# A0A5F9DNW8 (Small nuclear ribonucleoprotein-associated protein) in Oryctolagus cuniculus

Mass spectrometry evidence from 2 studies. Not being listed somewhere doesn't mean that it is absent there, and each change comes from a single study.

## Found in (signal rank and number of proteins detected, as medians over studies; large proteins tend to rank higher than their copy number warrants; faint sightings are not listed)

liver; no. 440 of 1100 (1 study)
liver (Oryctolagus cuniculus with Rabbit haemorrhagic disease virus); no. 520 of 1200 (1 study)
heart left ventricle; no. 2700 of 4300 (1 study)